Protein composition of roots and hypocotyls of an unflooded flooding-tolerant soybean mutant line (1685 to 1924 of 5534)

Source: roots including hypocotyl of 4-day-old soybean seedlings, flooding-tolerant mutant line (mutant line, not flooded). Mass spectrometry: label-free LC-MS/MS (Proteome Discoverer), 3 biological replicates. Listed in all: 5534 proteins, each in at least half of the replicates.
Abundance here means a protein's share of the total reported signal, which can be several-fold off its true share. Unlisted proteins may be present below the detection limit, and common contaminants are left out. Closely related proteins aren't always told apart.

- PCI domain-containing protein (C6TGF3) [69 ppm]
- Ubiquitin carboxyl-terminal hydrolase (LOC100816664) [I1KE56] [69 ppm]
- EF-hand domain-containing protein (GLYMA_11G030100) [I1LGL7] [69 ppm]
- Phosphotransferase (LOC100796995) [I1J4I1] [69 ppm]
- Succinate dehydrogenase subunit 5, mitochondrial (GLYMA_17G243600) [A0A0R0FHZ8] [69 ppm]
- PKS_ER domain-containing protein (LOC100791559) [A0A0R0IEK0] [69 ppm]
- Phosphoenolpyruvate carboxykinase (ATP) (LOC100781710) [I1JV14] [69 ppm]
- Alpha-mannosidase (GLYMA_16G048100) [A0A0R0FLG8] [69 ppm]
- UBC core domain-containing protein (LOC100783122) [C6SV99] [69 ppm]
- Bet_v_1 domain-containing protein (LOC100306201) [C6SYE7] [69 ppm]
- Mitochondrial glycoprotein (LOC100803348) [I1KK35] [69 ppm]
- DJ-1/PfpI domain-containing protein (LOC100791599) [I1MZJ8] [69 ppm]
- Protein CutA, chloroplastic (LOC100792337) [C6TLS9] [68 ppm]
- Ribosomal_L6e_N domain-containing protein (C6TLI8) [68 ppm]
- Outer envelope pore protein 24, chloroplastic (GLYMA_09G114000) [I1L2Q5] [68 ppm]
- Pyruvate decarboxylase (LOC100787315) [A0A0R4J2I4] [68 ppm]
- HP domain-containing protein (LOC100803795) [I1JNC7] [68 ppm]
- ATP citrate synthase (LOC100800904) [K7LBM2] [68 ppm]
- Glycosyltransferase (UGT78K1) [D3Y5N8] [68 ppm]
- Dolichyl-diphosphooligosaccharide--protein glycosyltransferase subunit 1 (LOC100796192) [I1JSS2] [68 ppm]
- Chlorophyll a-b binding protein, chloroplastic (GLYMA_08G180000) [I1KUE5] [68 ppm]
- V-type proton ATPase proteolipid subunit (LOC100815182) [C6TBY6] [68 ppm]
- Heat shock 70 kDa protein 8 (LOC100809773) [I1JAU2] [68 ppm]
- t-SNARE coiled-coil homology domain-containing protein (LOC100807404) [C6THU9] [68 ppm]
- BEACH-type PH domain-containing protein (LOC100800714) [A0A0R0IDV4] [68 ppm]
- small monomeric GTPase (LOC100815670) [C6T7H0] [67 ppm]
- Threonine synthase (LOC100788585) [Q2Q021] [67 ppm]
- Endoglucanase (LOC100820195) [A0A0R4J301] [67 ppm]
- 3-ketoacyl-CoA thiolase (LOC547735) [Q6TXD0] [67 ppm]
- Aquaporin PIP1-6 (GLYMA_08G015300) [A0A0R0IM08] [67 ppm]
- Stress-response A/B barrel domain-containing protein (LOC100527770) [C6T5C9] [67 ppm]
- Mitochondrial import inner membrane translocase subunit (LOC100500530) [C6T211] [67 ppm]
- Anthranilate synthase (LOC100783691) [I1NF54] [67 ppm]
- Dynamin GTPase (LOC100778966) [I1KZR0] [67 ppm]
- Ribosomal protein L19 (LOC100527275) [C6T3U6] [67 ppm]
- Oxidored_q6 domain-containing protein (LOC100802267) [I1K8C1] [67 ppm]
- Uncharacterized protein (LOC100795012) [I1KEW2] [67 ppm]
- Citrate synthase (LOC100499624) [I1MJI9] [67 ppm]
- CS domain-containing protein (LOC100813799) [C6TKE3] [67 ppm]
- RNA helicase (LOC100795032) [A0A0R0GBB6] [67 ppm]
- Bet_v_1 domain-containing protein (LOC100783267) [C6SZA9] [66 ppm]
- MLO-like protein (MLO) [A0A0R0GXL3] [66 ppm]
- Phosphate transporter (Q8W198) [66 ppm]
- Prohibitin (LOC100811958) [C6TAY3] [66 ppm]
- Aminotran_1_2 domain-containing protein (LOC100784293) [A0A0R0FR69] [66 ppm]
- Actin-3 (SAC3) [P02580] [66 ppm]
- Photosystem I P700 chlorophyll a apoprotein A1 (psaA) [Q2PMU3] [66 ppm]
- Acetyl-CoA carboxylase (LOC100803679) [I1KA18] [66 ppm]
- WPP domain-containing protein (LOC100819800) [K7LH21] [66 ppm]
- Kunitz trypsin inhibitor (LOC100305549) [C6SVL0] [66 ppm]
- PAP_fibrillin domain-containing protein (LOC100803742) [I1J4S3] [66 ppm]
- Dirigent protein (GLYMA_03G147900) [A0A0R4J2V8] [66 ppm]
- Dihydrolipoamide acetyltransferase component of pyruvate dehydrogenase complex (GLYMA_20G189500) [A0A0R0EDH2] [66 ppm]
- non-specific serine/threonine protein kinase (LOC100804524) [I1LR23] [66 ppm]
- UDP-arabinopyranose mutase 5 (LOC121172616) [A0A0R0ID86] [65 ppm]
- GOLD domain-containing protein (LOC100778827) [I1JJY2] [65 ppm]
- Serine hydroxymethyltransferase (LOC100499634) [A0A0R4J3Y9] [65 ppm]
- Abhydrolase_3 domain-containing protein (GLYMA_13G189800) [A0A0R0GYY6] [65 ppm]
- Alpha-1,4 glucan phosphorylase (LOC100789789) [I1KYU6] [65 ppm]
- UDP-glycosyltransferase 79A6 (FG2) [I1LCI8] [65 ppm]
- Protein MEMO1 (C6TML0) [65 ppm]
- Protein RETICULATA-RELATED 3, chloroplastic (LOC100815884) [I1N3B9] [65 ppm]
- zf-Tim10_DDP domain-containing protein (LOC100500613) [C6T294] [65 ppm]
- EF-hand domain-containing protein (LOC100809896) [I1M329] [65 ppm]
- ATP synthase subunit b, chloroplastic (atpF) [Q2PMS9] [65 ppm]
- Heat shock 70 kDa protein (LOC100790356) [I1JGR5] [65 ppm]
- Fe2OG dioxygenase domain-containing protein (LOC100815288) [I1MLV5] [65 ppm]
- 60S ribosomal protein L38 (GLYMA_13G221500) [A0A0R0H271] [65 ppm]
- Malate dehydrogenase (LOC100782567) [A0A0R0HW29] [65 ppm]
- Chalcone-flavonone isomerase family protein (CHI2-A) [C6SWQ7] [65 ppm]
- Uncharacterized protein (LOC100527288) [C6T3V8] [65 ppm]
- Cellulose synthase (LOC100814262) [K7LCZ8] [65 ppm]
- Glycoside hydrolase family 31 N-terminal domain-containing protein (LOC100809690) [A0A0R0K7P8] [64 ppm]
- Thioredoxin domain-containing protein (GLYMA_09G240800) [C6T2B8] [64 ppm]
- Aldose 1-epimerase (C6TA31) [64 ppm]
- NADH dehydrogenase [ubiquinone] 1 alpha subcomplex subunit 6 (C6SWH3) [64 ppm]
- Lipoxygenase (LOC100802887) [I1LBB9] [64 ppm]
- DUF538 domain-containing protein (C6T1N4) [64 ppm]
- Multiple inositol polyphosphate phosphatase 1 (GLYMA_18G024700) [K7MPH5] [64 ppm]
- Alpha-L-arabinofuranosidase B arabinose-binding domain-containing protein (LOC100783150) [A0A0R0H1W3] [64 ppm]
- Glycine cleavage system H protein (LOC100796561) [A0A0R0E5J0] [64 ppm]
- PNP_UDP_1 domain-containing protein (GLYMA_06G005600) [I1K708] [63 ppm]
- G3BP-like protein (LOC100787900) [I1JP73] [63 ppm]
- Sulfite oxidase (LOC100787558) [I1N786] [63 ppm]
- Serine protease EDA2 (C6T8Y7) [63 ppm]
- Usp domain-containing protein (LOC100305594) [C6SVT0] [63 ppm]
- MI domain-containing protein (LOC100815729) [I1JXE8] [63 ppm]
- DUF642 domain-containing protein (LOC100776765) [I1M9K9] [63 ppm]
- Uncharacterized protein (LOC100793432) [A0A0R4J3H1] [63 ppm]
- BRO1 domain-containing protein (LOC100795465) [I1LEN7] [63 ppm]
- COP9 signalosome complex subunit 3 (LOC100800241) [I1N7E6] [63 ppm]
- Vesicle-fusing ATPase (LOC100791614) [I1LKT2] [63 ppm]
- Protein GPR107 (LOC100779945) [I1LXH8] [63 ppm]
- Ribonuclease T(2) (LOC100815624) [A0A0R0J0J8] [63 ppm]
- Transket_pyr domain-containing protein (LOC100780597) [I1JM18] [62 ppm]
- Methyltransferase (LOC100788069) [K7MU41] [62 ppm]
- Transmembrane 9 superfamily member (LOC100800535) [I1KUN9] [62 ppm]
- ATP-dependent Clp protease proteolytic subunit (clpP) [Q2PMR0] [62 ppm]
- Uncharacterized protein (GLYMA_10G042000) [A0A0R0HXE9] [62 ppm]
- Exocyst complex component Sec10 (LOC100820430) [I1KHJ6] [62 ppm]
- Ras-related protein Rab7 (GLYMA_10G220100) [A0A0R4J4C5] [62 ppm]
- Bulb-type lectin domain-containing protein (LOC100804561) [I1M307] [62 ppm]
- Uncharacterized protein (LOC100818930) [I1JST7] [62 ppm]
- Beta-amyrin 24-hydroxylase (GLYMA_08G350800) [A0A0R0IXC2] [62 ppm]
- Glutamine--fructose-6-phosphate transaminase (isomerizing) (LOC100779312) [I1L694] [62 ppm]
- Uncharacterized protein (LOC100777472) [I1M099] [62 ppm]
- ATP-dependent Clp protease proteolytic subunit (LOC100812280) [I1J836] [62 ppm]
- Cellulose synthase (LOC100794515) [I1KTE1] [62 ppm]
- Phthiocerol/phthiodiolone dimycocerosyl transferase C-terminal domain-containing protein (GLYMA_02G202100) [I1JGM7] [62 ppm]
- Acyl-coenzyme A oxidase (LOC100790627) [I1KEV4] [62 ppm]
- Dihydrolipoamide acetyltransferase component of pyruvate dehydrogenase complex (LOC100799926) [I1NHB5] [61 ppm]
- RRM domain-containing protein (LOC100814490) [I1N727] [61 ppm]
- Xylulose kinase (LOC100778495) [I1JV02] [61 ppm]
- Transmembrane 9 superfamily member (LOC100804414) [I1M658] [61 ppm]
- UDP-glycosyltransferase 708D1 (UGT708D1) [I1L3T1] [61 ppm]
- UDP-glucose 4-epimerase (C6T7T2) [61 ppm]
- PKS_ER domain-containing protein (LOC100813682) [C6TID4] [61 ppm]
- BED-type domain-containing protein (LOC106796714) [K7ML33] [61 ppm]
- PEP_hydrolase domain-containing protein (LOC100792647) [A0A0R0KRW9] [61 ppm]
- Glycylpeptide N-tetradecanoyltransferase (LOC100789104) [I1L1K9] [61 ppm]
- Ubiquitin thioesterase (LOC100803170) [I1ME83] [61 ppm]
- Pyruvate kinase (LOC100781158) [A0A0R0EXX1] [61 ppm]
- 4Fe-4S ferredoxin-type domain-containing protein (C6SX35) [61 ppm]
- Chlorophyll a-b binding protein, chloroplastic (GLYMA_06G194900) [A0A0R0JQ91] [61 ppm]
- C2 domain-containing protein (C6TG68) [61 ppm]
- Phosphoribulokinase (C6TL29) [61 ppm]
- Tubulin alpha chain (LOC100796371) [I1N898] [60 ppm]
- 4-alpha-glucanotransferase (LOC100795007) [I1KBB6] [60 ppm]
- Histidinol dehydrogenase, chloroplastic (LOC100816684) [I1MG54] [60 ppm]
- Exocyst complex component Sec6 (LOC100790857) [A0A0R0LB39] [60 ppm]
- Peroxidase (GLYMA_08G179600) [A0A0R0INP8] [60 ppm]
- Dihydrolipoamide acetyltransferase component of pyruvate dehydrogenase complex (LOC100780758) [A0A0R0I3R5] [60 ppm]
- OBG-type G domain-containing protein (LOC100778178) [I1KHA2] [60 ppm]
- Uncharacterized protein (LOC100789610) [I1MP14] [60 ppm]
- Uncharacterized protein (LOC100817491) [I1JPZ4] [60 ppm]
- Endoglucanase (GLYMA_09G018500) [I1L090] [60 ppm]
- plant cystathionine gamma-synthase (CGS1) [I1N4F6] [60 ppm]
- NAD(P)H dehydrogenase (quinone) (LOC100803804) [I1LJG3] [60 ppm]
- arginase (LOC100778423) [I1MUR2] [60 ppm]
- Aldo_ket_red domain-containing protein (LOC100807722) [I1NEH6] [60 ppm]
- Pectinesterase (LOC100813592) [K7MZI8] [60 ppm]
- Cytochrome b5 heme-binding domain-containing protein (LOC100788796) [C6TFJ7] [60 ppm]
- Isoliquiritigenin 2'-O-methyltransferase (GLYMA_20G176100) [A0A0R0EME4] [59 ppm]
- AMP-dependent synthetase/ligase domain-containing protein (LOC100779628) [I1MI23] [59 ppm]
- PMR5N domain-containing protein (LOC100820311) [I1JF25] [59 ppm]
- Methylmalonate-semialdehyde dehydrogenase (CoA acylating) (ALDH6B3) [K7M9V5] [59 ppm]
- Glucose-6-phosphate 1-dehydrogenase (LOC100793462) [A0A0R0FM59] [59 ppm]
- Haloacid dehalogenase-like hydrolase domain-containing protein 3 (LOC100800884) [C6TAQ9] [59 ppm]
- Methyltransferase (LOC100810681) [A0A0R4J2J8] [59 ppm]
- SEC7 domain-containing protein (GLYMA_01G144200) [I1J7Y4] [59 ppm]
- Amylomaltase (GLYMA_03G121100) [I1JMZ7] [59 ppm]
- HABP4_PAI-RBP1 domain-containing protein (LOC100791259) [I1JMQ3] [59 ppm]
- J domain-containing protein (LOC100804685) [I1NA82] [59 ppm]
- Non-reducing end alpha-L-arabinofuranosidase (LOC100787734) [I1N8L7] [59 ppm]
- Tr-type G domain-containing protein (LOC100782529) [I1MTZ8] [59 ppm]
- Beta-adaptin-like protein (LOC100809730) [K7KTT9] [59 ppm]
- Dihydrolipoamide acetyltransferase component of pyruvate dehydrogenase complex (LOC100778785) [I1MRK4] [59 ppm]
- Peptidase C14 caspase domain-containing protein (LOC100795043) [I1KW34] [59 ppm]
- Basic 7S globulin 2 (Q8RVH5) [59 ppm]
- Alba domain-containing protein (LOC100305539) [C6SVJ8] [59 ppm]
- Str_synth domain-containing protein (LOC100803331) [I1KFH2] [59 ppm]
- Component of oligomeric Golgi complex 3 (LOC100776485) [K7LZ48] [59 ppm]
- Uncharacterized protein (LOC100499840) [C6SX98] [59 ppm]
- Endoplasmic reticulum transmembrane protein (GLYMA_12G097500) [I1LRP3] [59 ppm]
- Proteasome activator subunit 4 (LOC100814812) [I1N058] [58 ppm]
- Pantothenate kinase 2 (LOC100783082) [I1MTH1] [58 ppm]
- methylcrotonoyl-CoA carboxylase (LOC100777651) [I1KM07] [58 ppm]
- Prohibitin (LOC100791896) [I1KW20] [58 ppm]
- Acyl-CoA dehydrogenase IBR3 (GLYMA_09G042000) [I1L0W9] [58 ppm]
- Eukaryotic translation initiation factor 3 subunit E (LOC100797748) [I1JGB5] [58 ppm]
- Bet_v_1 domain-containing protein (GLYMA_12G017100) [I1LP68] [58 ppm]
- CBS domain-containing protein (LOC100818156) [I1MUP6] [58 ppm]
- SKP1-like protein (GLYMA_11G079600) [A0A0R0HM17] [58 ppm]
- mRNA cap-binding protein (LOC100499799) [I1LAR9] [58 ppm]
- tRNA-binding domain-containing protein (LOC100779769) [I1KB73] [58 ppm]
- N-acyl-L-amino-acid amidohydrolase (LOC100817383) [A0A0R0GUR9] [58 ppm]
- Subtilisin-like protease (LOC100794284) [A0A0R4J339] [58 ppm]
- FAA_hydrolase domain-containing protein (LOC100775700) [A0A0R0J7Q6] [58 ppm]
- Ras-related protein RABA2a (LOC100797258) [C6TJF9] [58 ppm]
- Adenylosuccinate lyase (LOC100801575) [I1M7Y3] [58 ppm]
- Protein kinase domain-containing protein (LOC100808907) [I1JJV5] [58 ppm]
- Glutamine amidotransferase type-1 domain-containing protein (LOC100788470) [C6TIQ8] [58 ppm]
- Carboxypeptidase (LOC100805730) [I1LCV9] [58 ppm]
- 40S ribosomal protein S6 (RPS6) [B2BF98] [58 ppm]
- Acyl-coenzyme A oxidase (LOC100780811) [I1LS94] [58 ppm]
- Transmembrane 9 superfamily member (LOC100782426) [I1NE79] [57 ppm]
- Guanosine nucleotide diphosphate dissociation inhibitor (LOC100784639) [I1KSQ0] [57 ppm]
- Bet_v_1 domain-containing protein (GLYMA_17G030100) [I1MRM5] [57 ppm]
- Uncharacterized protein (LOC100794495) [I1M635] [57 ppm]
- NmrA domain-containing protein (LOC100780246) [K7LNG2] [57 ppm]
- AIG1-type G domain-containing protein (LOC100777600) [K7KQN4] [57 ppm]
- Proteasome subunit alpha type (LOC100807110) [I1J717] [57 ppm]
- glycerol-1-phosphatase (GLYMA_13G096400) [I1LVR2] [57 ppm]
- TPT domain-containing protein (LOC732612) [C6TK44] [57 ppm]
- Prefoldin subunit 1 (GLYMA_15G235500) [A0A0R4J5B2] [57 ppm]
- Tubulin beta chain (C6TH12) [57 ppm]
- Pyruvate kinase (LOC100797214) [I1LEB8] [57 ppm]
- PfkB domain-containing protein (LOC100778752) [A0A0R0G0T0] [57 ppm]
- Proline iminopeptidase (LOC100793450) [I1ME45] [57 ppm]
- Acyl-[acyl-carrier-protein] hydrolase (GLYMA_08G349200) [A0A0R0J2I4] [57 ppm]
- ribose-phosphate diphosphokinase (LOC100814236) [I1KY16] [57 ppm]
- Homoserine dehydrogenase (C6TCU7) [57 ppm]
- RRM domain-containing protein (LOC100792637) [I1JIR8] [56 ppm]
- Peptidyl-prolyl cis-trans isomerase (C6TB40) [56 ppm]
- Glycerol-3-phosphate dehydrogenase (SDP6) [I1JFY8] [56 ppm]
- Aldo_ket_red domain-containing protein (LOC100779078) [I1KEA0] [56 ppm]
- Ribonucloprotein (GLYMA_13G167800) [K7M084] [56 ppm]
- ATP-dependent Clp protease proteolytic subunit (LOC100798621) [I1JBF6] [56 ppm]
- Fiber protein Fb34 (C6SVC7) [56 ppm]
- Protein phosphatase 2A structural subunit (LOC100799440) [I1KIV5] [56 ppm]
- Lon protease homolog, mitochondrial (LOC100810927) [I1NEZ7] [56 ppm]
- Citrulline--aspartate ligase (GLYMA_05G046900) [A0A0R0JQZ9] [56 ppm]
- Cell division cycle protein 48 homolog (LOC100798680) [I1JXA0] [56 ppm]
- Glutaredoxin domain-containing protein (LOC100305724) [C6SWD5] [56 ppm]
- DUF642 domain-containing protein (LOC100796094) [C6T8R3] [56 ppm]
- Cysteine proteinase (LOC100779565) [I1JT65] [56 ppm]
- U-box domain-containing protein (GLYMA_19G027200) [A0A368UGC3] [56 ppm]
- Fe2OG dioxygenase domain-containing protein (C6TM81) [56 ppm]
- NADH-ubiquinone oxidoreductase chain 1 (nad1) [M1FN34] [56 ppm]
- RuBisCO large subunit-binding protein subunit beta, chloroplastic (LOC100777674) [A0A0R0IU60] [56 ppm]
- Dihydroorotate dehydrogenase (quinone), mitochondrial (LOC100783159) [I1NF53] [56 ppm]
- RW1-like protein (C6TF76) [55 ppm]
- Cell division cycle protein 48 homolog (LOC100783508) [I1LTL9] [55 ppm]
- 3,4-dihydroxy-2-butanone kinase (LOC100801639) [I1L409] [55 ppm]
- WEB family protein (LOC100777446) [I1LP66] [55 ppm]
- Ribulose-phosphate 3-epimerase (LOC100786514) [I1JZN0] [55 ppm]
- Glycosyltransferase (LOC100790358) [I1L932] [55 ppm]
- Plasma membrane ATPase (LOC100782459) [I1KCP1] [55 ppm]
- K Homology domain-containing protein (LOC100793526) [K7MUT7] [55 ppm]
- PRA1 family protein (LOC100801690) [I1JL58] [55 ppm]
- Glycerol kinase (GLYMA_07G028600) [I1KGY8] [55 ppm]
- Aspartate aminotransferase (LOC100811514) [I1M9F7] [55 ppm]
- 60S ribosomal protein L22-2 (GLYMA_10G151200) [I1LB97] [55 ppm]
- CCR4-NOT transcription complex subunit 1 (GLYMA_03G118400) [A0A0R0KHV8] [55 ppm]
- DEX1 C-terminal domain-containing protein (LOC100500591) [I1J769] [55 ppm]
- M20_dimer domain-containing protein (GLYMA_08G197100) [A0A0R0IPU2] [55 ppm]
- Carbonic anhydrase (GLYMA_18G138400) [A0A0R0F016] [54 ppm]
- Signal recognition particle receptor subunit beta (LOC100815500) [I1J575] [54 ppm]
- Glutathione synthetase (GLYMA_19G237700) [I1NC18] [54 ppm]
- Methyltransf_11 domain-containing protein (LOC100793111) [A0A0R0IQZ2] [54 ppm]